Zinc finger and BTB domain containing 20 (Zbtb20), Rattus norvegicus

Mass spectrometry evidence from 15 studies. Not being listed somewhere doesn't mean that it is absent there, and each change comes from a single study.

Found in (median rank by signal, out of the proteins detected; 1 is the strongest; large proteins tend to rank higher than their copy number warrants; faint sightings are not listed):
INS-1E cells  rank 2500 of 10000 (1 study)
neurointermediate lobe of pituitary  rank 2600 of 7400 (2 studies, 2500 to 2700)
right atrium  rank 2700 of 5700 (1 study)
left atrium  rank 2800 of 5600 (1 study)
liver  rank 2500 of 4600 (3 studies, 1700 to 3400)
cortical neurons  rank 2800 of 4700 (1 study)
right ventricle  rank 3100 of 5300 (1 study)
left ventricle  rank 3100 of 5400 (1 study)
kidney tubules  rank 3500 of 5900 (1 study)
glomerulus  rank 3600 of 6200 (1 study)
kidney  rank 4100 of 7600 (2 studies, 4000 to 4300)
heart  rank 4000 of 6500 (2 studies, 3600 to 4400)
cultured neuronal cells  rank 4100 of 6300 (1 study)
bone marrow mesenchymal stromal cells  rank 4700 of 7300 (1 study)

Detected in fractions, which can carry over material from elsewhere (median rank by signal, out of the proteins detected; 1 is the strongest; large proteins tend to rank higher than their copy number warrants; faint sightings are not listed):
INS-1E cells, nucleus  rank 1100 of 9300 (1 study)
INS-1E cells, membranes  rank 2200 of 9300 (1 study)

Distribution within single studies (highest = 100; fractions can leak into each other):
fractions of INS-1E cells: nucleus 100, membranes 28, whole 24

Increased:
membrane-enriched fraction of rat L6 myoblast cell line differentiated into myotubes | 3 days of differentiation vs undifferentiated myoblasts | 1.3-fold (n=3)
membrane-enriched fraction of rat L6 myoblast cell line differentiated into myotubes | 7-day myotubes vs undifferentiated myoblasts | 1.3-fold (n=3)

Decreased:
neonatal rat ventricular myocytes in culture | Tbx18 transduction vs GFP transduction | 1.5-fold (n=5)

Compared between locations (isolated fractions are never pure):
Rattus norvegicus INS-1E cells | nucleus vs total lysate | 4-fold higher (n=3)